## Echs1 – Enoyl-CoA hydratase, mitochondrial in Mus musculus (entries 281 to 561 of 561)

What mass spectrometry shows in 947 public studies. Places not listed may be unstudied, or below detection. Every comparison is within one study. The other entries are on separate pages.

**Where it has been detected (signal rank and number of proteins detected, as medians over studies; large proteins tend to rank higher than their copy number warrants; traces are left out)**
- colon tuft cells — no. 480 of 830 (1 study)
- caudate putamen — no. 640 of 1500 (1 study)
- naive CD8+ T cells — no. 1200 of 4700 (2 studies, 1100 to 1200)
- mammary xenograft tumor (Homo sapiens with Mus musculus) — no. 1500 of 8100 (1 study)
- dorsal root ganglion macrophages — no. 740 of 1900 (1 study)
- MIN6 cells — no. 1300 of 5600 (2 studies, 1100 to 1500)
- hippocampal CA pyramidal cell layer — no. 1100 of 3800 (1 study)
- embryo head — no. 1500 of 7400 (1 study)
- Pfa1 cells — no. 1100 of 4100 (1 study)
- NIH-3T3 cells — no. 1200 of 4300 (9 studies, middle half 740 to 1300)
- natural killer cells — no. 1200 of 4600 (2 studies, 1100 to 1300)
- Hoxb8-derived neutrophils — no. 1100 of 3900 (1 study)
- tail tendon — no. 870 of 2300 (1 study)
- Th2 cells — no. 1500 of 7200 (2 studies, 1400 to 1600)
- cecal submucosal edema — no. 820 of 2100 (1 study)
- hippocampal slice culture — no. 770 of 1800 (1 study)
- dentate gyrus granule cell layer — no. 1100 of 3700 (1 study)
- γδT17 cells — no. 1400 of 6100 (1 study)
- RIL-175 cells — no. 810 of 1900 (1 study)
- embryonic fibroblasts — no. 1300 of 4800 (26 studies, middle half 890 to 1700)
- mast cells — no. 1500 of 6600 (1 study)
- Pfa1 embryonic fibroblasts — no. 840 of 1900 (1 study)
- BMA3.1A7 cells — no. 1400 of 5500 (1 study)
- peripheral nerve — no. 1000 of 2900 (1 study)
- B cells — no. 1500 of 6000 (3 studies, 1300 to 2400)
- induced regulatory T cells — no. 1200 of 3800 (1 study)
- pericytes — no. 1400 of 5000 (1 study)
- gastruloids — no. 1400 of 5000 (1 study)
- pancreatic ductal adenocarcinoma xenograft (Homo sapiens with Mus musculus) — no. 1100 of 2800 (1 study)
- oocytes and preimplantation embryos — no. 1000 of 2600 (1 study)
- C2C12 myoblasts — no. 840 of 1700 (1 study)
- blood myeloid cells — no. 1600 of 6000 (1 study)
- hepatocellular carcinoma tumor — no. 680 of 1100 (1 study)
- muscle satellite cells — no. 1100 of 2700 (1 study)
- MPC3 cells — no. 1100 of 2500 (1 study)
- activated splenocytes — no. 1500 of 5000 (1 study)
- bone marrow neutrophils — no. 1400 of 4000 (3 studies, 1300 to 1500)
- ileum (Mus musculus with Schistosoma mansoni) — no. 710 of 1100 (1 study)
- bone marrow pro/pre-B cells — no. 1400 of 4200 (1 study)
- activated B cells — no. 1900 of 7800 (2 studies, 1900 to 2000)
- lens — no. 1200 of 3100 (2 studies, 810 to 1600)
- splenic CD4+ T cells — no. 910 of 1700 (1 study)
- neocortex — no. 1600 of 5100 (1 study)
- inhibitory forebrain neurons — no. 1400 of 3800 (1 study)
- pre-B cells — no. 1300 of 3000 (2 studies, 1000 to 1600)
- nucleus pulposus — no. 1500 of 4300 (1 study)
- lung tumor-derived cells — no. 1000 of 1800 (1 study)
- saliva — no. 1200 of 2700 (1 study)
- cortical projection neurons — no. 910 of 1400 (1 study)
- liver endothelial cells — no. 1500 of 4100 (1 study)
- Ba/F3 cells — no. 1800 of 4900 (3 studies, 1200 to 1800)
- synovial fluid — no. 1100 of 2000 (1 study)
- T-cell blasts — no. 1700 of 4100 (1 study)
- cytotoxic T cells — no. 2200 of 6600 (5 studies, 1800 to 2300)
- cardiac endothelial cells — no. 1300 of 2100 (1 study)
- ML-1 cells — no. 2300 of 7000 (1 study)
- spermatocytes — no. 2300 of 7000 (1 study)
- activated T cells — no. 1300 of 2300 (1 study)
- KP-1 cells — no. 1700 of 3600 (1 study)
- hippocampal graft (Homo sapiens with Mus musculus) — no. 2400 of 7600 (1 study)
- dentate gyrus — no. 1800 of 3800 (2 studies, 1500 to 2000)
- reticulocytes — no. 1300 of 2000 (1 study)
- spermatogonia — no. 2300 of 5900 (2 studies, 1800 to 2800)
- round spermatids — no. 2400 of 6100 (2 studies, 1600 to 3200)
- KPK cells — no. 1900 of 3700 (1 study)
- CLU177 cells — no. 2100 of 4100 (1 study)
- RAW264.7 cells (Mus musculus with Streptococcus suis) — no. 1800 of 2800 (1 study)
- MutuDC cells — no. 2800 of 6400 (1 study)
- E0771 cells — no. 2700 of 6000 (1 study)
- MH22a cells — no. 3300 of 6300 (1 study)

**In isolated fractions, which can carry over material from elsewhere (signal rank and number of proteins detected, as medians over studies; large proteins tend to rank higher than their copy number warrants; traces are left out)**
- heart left ventricle, soluble fraction — no. 48 of 3800 (1 study)
- brown adipocytes, mitochondria — no. 79 of 3200 (1 study)
- brown adipose tissue, mitochondria — no. 50 of 1100 (7 studies, 26 to 87)
- kidney, mitochondria — no. 54 of 1100 (2 studies, 52 to 55)
- liver, mitochondria — no. 65 of 1600 (9 studies, middle half 44 to 78)
- liver, cytoplasm — no. 140 of 6600 (1 study)
- kidney tubular epithelial cells, mitochondria — no. 72 of 1400 (1 study)
- liver, nuclear extract — no. 160 of 6500 (1 study)
- heart, mitochondria — no. 73 of 890 (15 studies, middle half 56 to 92)
- kidney, nuclear extract — no. 210 of 7200 (1 study)
- heart, membranes — no. 160 of 3800 (2 studies, 140 to 180)
- heart, decellularized extracellular matrix — no. 140 of 2600 (1 study)
- liver, membranes — no. 180 of 3500 (1 study)
- primary hepatocytes, insoluble fraction — no. 150 of 2200 (1 study)
- skeletal muscle, mitochondria — no. 83 of 680 (2 studies, 76 to 90)
- GT1-7 cells, mitochondria — no. 200 of 3400 (1 study)
- inferior colliculus, synaptosome-enriched P2 fraction — no. 240 of 4700 (1 study)
- bone marrow, membranes — no. 350 of 8500 (1 study)
- GT1-7 cells, light organelle pellet — no. 230 of 3500 (1 study)
- cerebral cortex, synaptic fraction — no. 170 of 1700 (1 study)
- striatum, synaptic mitochondria — no. 130 of 1000 (1 study)
- kidney, extracted fraction — no. 200 of 2300 (1 study)
- intestinal organoids, mitochondria — no. 220 of 2700 (1 study)
- gastrocnemius muscle, soluble fraction — no. 300 of 4300 (1 study)
- brain, myelin — no. 170 of 1300 (2 studies, 130 to 210)
- hippocampus, synaptosomes — no. 290 of 3900 (6 studies, 180 to 440)
- brain, mitochondria — no. 230 of 2400 (3 studies, 160 to 260)
- frontal cortex, synaptosomes — no. 260 of 3000 (1 study)
- cerebral cortex, synaptosomes — no. 390 of 6400 (2 studies, 260 to 510)
- skeletal muscle, cytosol — no. 190 of 1500 (1 study)
- cortical neuron soma, soma — no. 380 of 5800 (1 study)
- brain microvessels, microvascular fragments — no. 540 of 9100 (1 study)
- cerebral cortex, synaptoneurosomes — no. 430 of 5500 (2 studies, 350 to 520)
- skeletal muscle, soluble fraction — no. 340 of 3100 (1 study)
- striatum, synaptic membranes — no. 330 of 2700 (2 studies, 270 to 390)
- striatum, synaptosomes — no. 580 of 7800 (1 study)
- brain, synaptoneurosomes — no. 440 of 4300 (1 study)
- lung, nuclear extract — no. 580 of 7400 (1 study)
- brain and spinal cord, myelin — no. 450 of 4400 (1 study)
- synaptosomes — no. 320 of 2300 (2 studies, 240 to 410)
- retina photoreceptor segments, photoreceptor segments — no. 380 of 3000 (1 study)
- hepatic stellate cells, membranes — no. 430 of 3900 (1 study)
- small intestinal epithelial cells, membranes — no. 580 of 6400 (1 study)
- pancreas, soluble fraction — no. 470 of 4000 (1 study)
- hippocampus, P2 membrane fraction — no. 410 of 2900 (1 study)
- gonadal white adipocytes, culture medium — no. 640 of 6900 (1 study)
- brain, synaptosomes — no. 330 of 1800 (1 study)
- bone marrow-derived macrophages, phagosomes — no. 360 of 2100 (1 study)
- cerebellum, synaptic membranes — no. 430 of 3000 (1 study)
- cortical neuron neurites, neurites — no. 530 of 4500 (1 study)
- cerebral cortex, synaptic membranes — no. 260 of 1100 (1 study)
- lung, soluble fraction — no. 340 of 1900 (1 study)
- liver, extracellular vesicles — no. 300 of 1400 (1 study)
- liver, nucleus — no. 440 of 2800 (1 study)
- skeletal muscle, myofibrillar fraction — no. 280 of 1100 (1 study)
- prefrontal cortex, synaptic membranes — no. 490 of 3100 (1 study)
- splenic dendritic cells, intracellular compartment — no. 340 of 1500 (1 study)
- embryonic stem cells, nuclear extract — no. 510 of 3200 (2 studies, 430 to 590)
- lung, insoluble fraction — no. 420 of 2000 (1 study)
- hippocampus, synaptic membranes — no. 540 of 2900 (1 study)
- primary hepatocytes, culture medium — no. 550 of 2900 (1 study)
- retina, membranes — no. 670 of 4200 (1 study)
- B16-F10 cells, protein aggregates — no. 380 of 1400 (1 study)
- liver, post-nuclear supernatant — no. 670 of 3800 (1 study)
- lung, integral membranes — no. 530 of 2200 (1 study)
- embryonic stem cells, nucleus — no. 750 of 4200 (3 studies, 740 to 750)
- C2C12 cells, cytoplasm — no. 1000 of 6900 (1 study)
- cortical neurons, membranes — no. 570 of 1900 (1 study)
- brain, synaptic vesicles — no. 720 of 3100 (1 study)
- hippocampus, FACS-sorted mossy fiber synaptosomes — no. 650 of 2400 (1 study)
- iKras PDAC cells, OOPS organic phase — no. 700 of 2600 (1 study)
- brain, membranes — no. 840 of 3700 (4 studies, 160 to 850)
- mesothelial cells, membranes — no. 1100 of 6000 (1 study)
- striatum synaptosomes, synaptosomes — no. 730 of 2500 (1 study)
- retina outer nuclear layer, outer nuclear layer — no. 860 of 3200 (1 study)
- brain endothelial cells, extracellular vesicles — no. 1100 of 4900 (1 study)
- spinal cord, insoluble fraction — no. 1000 of 3800 (1 study)
- pluripotent stem cells, chromatin — no. 1300 of 5600 (1 study)
- cerebral cortex, cytosol — no. 1800 of 8200 (1 study)
- hippocampus, cytosol — no. 2000 of 7800 (1 study)
- bone marrow, cytoplasm — no. 2300 of 8000 (1 study)

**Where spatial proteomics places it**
- mitochondrion — cortical neurons, kidney, liver, tibialis anterior muscle, E14TG2a cells, RAW264.7 cells

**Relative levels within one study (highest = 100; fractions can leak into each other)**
- brown adipose tissue mitochondria 100, heart mitochondria 81, liver mitochondria 47, kidney mitochondria 39
- left ventricle 100, right ventricle 94, left atrium 37, right atrium 26
- heart 100, liver 79, kidney 74, skeletal muscle 61, down to spleen 41
- liver 100, kidney 85, brain 38
- kidney 100, lung 33, spleen 1, thymus 1
- skeletal muscle 100, muscle-tendon junction 76, tendon 31
- liver 100, kidney 71, brain 24
- heart 100, kidney 41, liver 34, gonadal adipose tissue 33, down to bone marrow 5
- fractions of 4T1 cells: blebbisomes 100, 2800 g pellet 77, motile vesicles 69, large extracellular vesicles 20, down to small extracellular vesicles 1

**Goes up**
- quizartinib (24 h) vs untreated [mouse Ba/F3 cells expressing FLT3-ITD with the insertion in the juxtamembrane domain]: 1.8x (n=4)
- quizartinib (24 h) vs untreated [mouse Ba/F3 cells expressing FLT3-ITD with the insertion in the tyrosine kinase domain]: 1.6x (n=4)
- voluntary wheel running vs sedentary, male mice at ZT4 [biceps femoris muscle of young mice]: 1.6x (n=3)
- 4 weeks vs 1 week of age [brain of C57BL/6J mice]: 1.7x (n=9)
- 12 weeks high-fat diet vs chow diet, in wild type [brown adipose tissue of mice]: 1.5x (n=4)
- Cstb knockout vs wild type [cerebellar synaptosomes of postnatal day 14 mice]: 1.6x (n=5)
- insulin glargine vs vehicle, in Atm knockout [cerebellum of adult mice]: 1.7x (n=3)
- Lonp1 siRNA knockdown vs non-targeting siRNA, both in Clpp knockout cells [immortalized mouse embryonic fibroblasts]: 1.6x (n=3)
- voluntary wheel running vs sedentary, male mice at ZT4 [gastrocnemius muscle of young mice]: 1.5x (n=3)
- COX10 knockout vs wild type [gastrocnemius muscle of adult male mice]: 2.2x (n=3)
- 48 h vs 0 h [mouse embryonic stem cell-derived gastruloids]: 1.6x (n=3)
- 72 h vs 0 h [mouse embryonic stem cell-derived gastruloids]: 1.6x (n=3)
- 96 h vs 0 h [mouse embryonic stem cell-derived gastruloids]: 1.7x (n=3)
- 120 h vs 0 h [mouse embryonic stem cell-derived gastruloids]: 1.7x (n=3)
- hypoxia (10% O2) 48 h vs normoxia [mouse HL-1 cardiomyocyte cells]: 1.7x (n=3)
- Foxn1 overexpression vs GFP control, both in hypoxia [cultured mouse keratinocytes co-cultured with dermal fibroblasts]: 1.6x
- 4 weeks vs 1 week of age [kidney of C57BL/6J mice]: 3.2x (n=10)
- IMT vs vehicle, both on a chow diet [liver tissue of adult male C57BL/6N mice on a chow diet]: 1.6x (n=3)
- IMT vs vehicle, both on a high-fat diet [liver tissue of adult male C57BL/6N mice on a high-fat diet]: 1.5x (n=3)
- Ndufs4 knockout vs non-targeting control [allograft tumors of mouse melanoma cells grown in C57BL/6 mice]: 1.3x (n=4)
- APP NL-G-F knock-in vs wild type, 12 months old [CD11b-positive microglia isolated from cerebrum of mice]: 1.6x (n=3)
- Ap2m1 knockout (tamoxifen) vs wild type (ethanol) [cultured neural progenitor cells from embryonic mouse telencephalon (Ap2m1 lox/lox CAG-Cre-ER) at day in vitro 3]: quantified only in AP-2 KO (n=3)
- overfeeding-induced obesity vs ad libitum obesity [conditioned medium from ex vivo cultured perigonadal adipose tissue of adult male C57BL/6J mice]: 1.8x (n=5)
- 24 h 2D culture of primary hepatocytes vs whole liver [primary hepatocytes isolated from liver of adult male C57BL/6NTac mice and 2D-cultured vs liver of adult male C57BL/6NTac mice]: 2.9x (n=8)
- Mfn2 knockout vs control, at 8 weeks [YFP-high sorted Purkinje neurons of mice]: 1.6x (n=3)
- early diplotene vs late pachytene spermatocytes [sorted male germ cells from mouse testis]: 1.5x (n=3)
- cold (5 °C) vs thermoneutral (30 °C), 3 weeks [subcutaneous white adipose tissue of male C57BL/6J mice]: 2.8x (n=5)
- Mov10l1 conditional knockout vs littermate control [testes of adult mice]: 1.5x (n=5)
- NHWD870 (4 mg/kg, 3 weeks) vs untreated [testis of six-week-old male C57 mice]: 1.4x (n=3)
- 5% protein vs 20% protein diet, both high-carbohydrate, wild type [white adipose tissue of mice]: 2.4x (n=4)

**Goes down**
- Lactobacillus reuteri lysate vs untreated, day 8 of differentiation [3T3-L1 adipocytes differentiated in culture]: 2x (n=4)
- activated vs naive [primary B cells from mouse lymph nodes]: 1.7x (n=3)
- LPS and IL-4 (24 h) vs naive [CD19+ B cells sorted from lymph nodes of adult C57BL/6 mice]: 1.6x (n=3)
- anti-CD40 + IL-4 (40 h) vs naive [B cells purified from lymph nodes of adult C57BL/6 mice]: 2.3x (n=3)
- anti-IgM (40 h) vs naive [B cells purified from lymph nodes of adult C57BL/6 mice]: 1.5x (n=3)
- anti-IgM + anti-CD40 (40 h) vs naive [B cells purified from lymph nodes of adult C57BL/6 mice]: 1.8x (n=3)
- anti-IgM + anti-CD40 + IL-4 (40 h) vs naive [B cells purified from lymph nodes of adult C57BL/6 mice]: 2x (n=3)
- anti-IgM + IL-4 (40 h) vs naive [B cells purified from lymph nodes of adult C57BL/6 mice]: 2.3x (n=3)
- Compound 27 Elovl1 inhibitor (5 days) vs vehicle [cytoplasmic fraction of bone marrow cells from INR leukemic mice co-cultured with bone marrow endothelial cells]: 2.6x (n=3)
- Compound 27 Elovl1 inhibitor (7 days) vs vehicle [membrane fraction of bone marrow cells from INR leukemic mice co-cultured with bone marrow endothelial cells]: 2.6x (n=3)
- Fa2h knockout vs wild type, at 13 months of age [myelin purified from brains of mice]: 1.5x (n=3)
- Cct8 knockout vs wild type, resting [naive CD4 T cells sorted from lymph nodes of mice]: 1.8x (n=3)
- CD3/CD28 stimulation for 48 h vs not stimulated, Foxk1 knockout [CD8+ T cells from wild-type mice]: 1.5x (n=4)
- wild-type C. rodentium-attached cells (6 dpi) vs uninfected [EpCAM+ colonic epithelial cells sorted from distal colon of C57BL/6 mice]: 1.9x (n=3)
- CRM12 C. rodentium-attached cells (6 dpi) vs uninfected [EpCAM+ colonic epithelial cells sorted from distal colon of C57BL/6 mice]: 1.6x (n=3)
- Usp30 knockout vs wild type, IL-2 maintained [in vitro activated cytotoxic T lymphocytes from mouse, maintained in IL-2]: 3.2x (n=4)
- Usp30 knockout vs wild type, both restimulated with anti-CD3 for 4.5 h [in vitro activated cytotoxic T lymphocytes from mouse, maintained in IL-2]: 3.1x (n=4)
- Usp30 knockout vs wild type, both restimulated with anti-CD3 for 4.5 h plus cycloheximide [in vitro activated cytotoxic T lymphocytes from mouse, maintained in IL-2]: 3.6x (n=4)
- 24 h of epiblast-like cell induction vs untreated [mouse embryonic stem cells (E14TG2a) differentiated towards epiblast-like cells]: 1.5x (n=4)
- serum/LIF steady state vs 2iL ground state [mouse E14Tg2a embryonic stem cells]: 2.1x (n=3)
- epiblast-like stem cells (72 h) vs 2iL ground state [mouse E14Tg2a embryonic stem cells]: 1.7x (n=3)
- 2iL to serum/LIF for 1 day vs 2iL [mouse E14Tg2a embryonic stem cells]: 1.8x (n=3)
- 2iL to serum/LIF for 3 days vs 2iL [mouse E14Tg2a embryonic stem cells]: 1.9x (n=3)
- 2iL to serum/LIF for 7 days vs 2iL [mouse E14Tg2a embryonic stem cells]: 1.8x (n=3)
- 8 weeks high-fat diet vs 8 weeks regular chow [epididymal visceral white adipose tissue of mice]: 5.1x (n=5)
- 4 weeks high-fat diet then 4 weeks chow vs 8 weeks regular chow [epididymal visceral white adipose tissue of mice]: 3.4x (n=5)
- medium from Atg7 knockout adipocytes vs medium from wild type adipocytes, both on high-fat diet [medium conditioned for 24 h by gonadal white adipose tissue adipocytes from high-fat-diet-fed mice]: 1.9x (n=4)
- Bud23 knockout (Mck-Cre) vs Cre-negative littermate control [hearts of 26-day-old Bud23 fl/fl mice]: 1.6x (n=3)
- heterozygous Chchd10 mutant knock-in vs wild type [heart tissue of mice]: 1.7x (n=4)
- Mterf4 knockout vs control [Percoll-purified mitochondria from hearts of mice]: 1.5x (n=4)
- Lrpprc knockout vs control [Percoll-purified mitochondria from hearts of mice]: 1.5x (n=3)
- AAV wild-type Rbm20 vs PBS, in wild-type mice [hearts of mice]: 1.4x (n=4)
- Rbm20-R636Q homozygous (DCM) vs wild type, both given PBS [hearts of mice]: 1.4x (n=4)
- LPS (6 h) vs untreated [immortalized mouse macrophages (wild type)]: 1.5x (n=3)
- LPS (6 h) vs untreated, in MARCKS knockout cells [immortalized mouse macrophages with CRISPR MARCKS knockout]: 1.6x (n=3)
- LPS (24 h) vs untreated, in MARCKS knockout cells [immortalized mouse macrophages with CRISPR MARCKS knockout]: 1.6x (n=3)
- wild-type Citrobacter rodentium infection vs uninfected [intestinal epithelial cells isolated from the colon of mice]: 1.5x (n=2)
- unilateral ureteral obstruction vs sham operation [kidney of adult mice]: 4.2x (n=5)
- liver-specific Uox knockout vs control [kidney of mice with hepatocyte-specific Uox deletion and control mice]: 1.5x (n=6)
- postnatal day 30 vs postnatal day 1, wild type [whole lenses of postnatal day 30 C57BL/6J mice vs whole lenses of postnatal day 1 C57BL/6J mice]: 1.4x (n=3)
- CCl4 vs olive oil control [liver of male C57BL/6 mice]: 1.3x (n=3)
- MYC-driven hepatocellular carcinoma (MYC on) vs normal liver (MYC off) [liver of LAP-tTA/tetO-MYC mice]: 3x (n=9)
- hepatocyte Tsc1 knockout with RagA GTP vs wild type [livers of adult female mice after 24 h fasting]: 1.5x (n=4)
- hepatocyte-specific Atg7 knockout vs control [cytoplasmic fraction of livers from 3-month-old C57BL/6 mice]: 1.6x
- bleomycin (21 days) vs PBS, in wild type [lung of adult C57BL/6J mice]: 1.3x (n=3)
- low arginine vs normal arginine medium, both with DMSO [mouse MBEC4 brain microvascular endothelial cells]: 1.5x (n=3)
- valinomycin vs vehicle [mouse NIH-3T3 fibroblasts]: 3.6x (n=3)
- cycloheximide vs control [mouse NIH/3T3 fibroblasts]: 1.5x (n=4)
- Pkp2 conditional knockout vs control [right ventricle of mice]: 1.7x (n=5)
- high-fat diet, L-NAME and chronic hypoxia vs standard chow diet [right ventricle of adult mice]: 1.5x (n=4)
- activated (CD11a-positive) vs control (CD11a-negative) CD4+ T cells, in wild-type mice [flow-sorted splenic CD4+ T cells from Plasmodium chabaudi-infected mice at day 6 of infection]: 2.1x (n=3)
- activated (CD11a-positive) vs control (CD11a-negative) CD4+ T cells, in P2rx7 knockout mice [flow-sorted splenic CD4+ T cells from Plasmodium chabaudi-infected mice at day 6 of infection]: 1.6x (n=3)
- high-fat diet vs control diet [visceral white adipose tissue of adult male C57BL/6 mice]: 1.6x (n=6)

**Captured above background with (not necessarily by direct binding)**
- Twinkle-K320E-APEX2 vs empty vector [APEX2 proximity-labelling streptavidin pull-downs from mouse C2C12 myoblasts]: quantified only in K320E-APEX2 (n=3)
- alpha-adducin pull-down vs control IgG [co-immunoprecipitates from cultured mouse hippocampal neurons (DIV 20)]: quantified only in adducin bait (n=2)
- photocatalyst CAT-S labeling vs no-catalyst control [streptavidin pull-downs of mitochondrial proximity-labeled proteins from dissociated kidney cells of healthy C57BL/6 mice]: 2.4x (n=3)
- GR ChIP vs IgG ChIP, low-fat diet [anti-GR chromatin pull-downs from liver of mice on a low-fat diet vs anti-IgG chromatin pull-downs from liver of mice on a low-fat diet]: 7.8x (n=3)
- GR ChIP vs IgG ChIP, high-fat diet [anti-GR chromatin pull-downs from liver of mice on a high-fat diet vs anti-IgG chromatin pull-downs from liver of mice on a high-fat diet]: 8.2x (n=3)
- APEX2-CCNF biotinylation with biotin-phenol vs without biotin-phenol [streptavidin pull-downs from mouse N2a cells stably expressing myc-APEX2-CCNF]: 2.8x (n=3)
- SSBP1 antibody vs PABPC1 antibody [antibody-guided proximity-labeling pull-downs from mouse RAW264.7 macrophage cells]: 3.4x (n=3)
- anti-DDX41 pull-down from wild-type vs IgG control pull-down [anti-DDX41 or IgG immunoprecipitates from mouse retina]: 6.1x (n=4)

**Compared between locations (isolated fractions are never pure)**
- big EVs vs small EVs [Mus musculus 4T1 cells]: quantified only in big EVs (n=3)
- MoVes vs small EVs [extracellular vesicles from mouse 4T1 breast cancer cells]: 58x higher (n=3)
- MoVes vs large EVs [extracellular vesicles from mouse 4T1 breast cancer cells]: 2.9x higher (n=3)
- isolated brain endothelial cells vs full brain tissue [Mus musculus]: 1.6x higher (n=4)
- GFP-positive interneurons vs GFP-negative cells, both from sham mice [Mus musculus]: 1.6x lower (n=6)
- GFP-positive interneurons vs GFP-negative cells, both sham [Mus musculus]: 1.5x lower (n=6)
- dorsal spinal cord vs dorsal root ganglia [Mus musculus]: 1.7x higher (n=6)
- heart vs skeletal muscle mitochondria, fed [Mus musculus mitochondria]: 2.1x higher (n=5)
- heart vs skeletal muscle [Mus musculus]: 1.6x higher (n=4)
- kidney vs brain [Mus musculus]: 2.2x higher (n=2)
- kidney vs brain [Mus musculus]: 2.9x higher (n=2)
- abscess vs cortex, 4 days post infection [Mus musculus]: 3.3x lower (n=3)
- left atrium vs left ventricle [heart tissue of mice]: 2.7x lower (n=3)
- liver vs heart [Mus musculus mitochondria]: 1.7x lower (n=5)
- liver vs brain [Mus musculus]: 2.6x higher (n=2)
- pericentric heterochromatin vs whole nuclei, liver [Mus musculus liver]: 25x lower (n=3)
- liver vs brain [Mus musculus]: 4x higher (n=2)
- lung vs kidney [Mus musculus]: 3.5x lower (n=3)
- lung vs liver, ZT7 [Mus musculus nuclear extract]: 4.2x lower (n=3)
- lung vs liver, ZT10 [Mus musculus nuclear extract]: 5.9x lower (n=3)
- mesangial cells vs endothelial cells [Mus musculus]: 1.5x higher (n=5)
- outer nuclear layer vs photoreceptor segments, in control mice [Mus musculus]: 3.3x lower (n=6)
- right atrium vs right ventricle [heart tissue of mice]: 3.5x lower (n=3)
- epithelial cell-enriched fraction vs whole jejunum tissue [Mus musculus]: 1.8x higher (n=9)
- TIS vs parental cell lysate [Mus musculus T-cell blasts]: quantified only in CD8 T cells (n=3)
- exosomes vs parental cell lysate [Mus musculus T-cell blasts]: quantified only in CD8 T cells (n=3)
- tendon vs central muscle [soleus muscle of mice, dissected into parts]: 3.3x lower (n=4)
- tendon vs muscle-tendon junction [soleus muscle of mice, dissected into parts]: 2.5x lower (n=4)
- thymus vs spleen [Mus musculus]: 3.8x lower (n=3)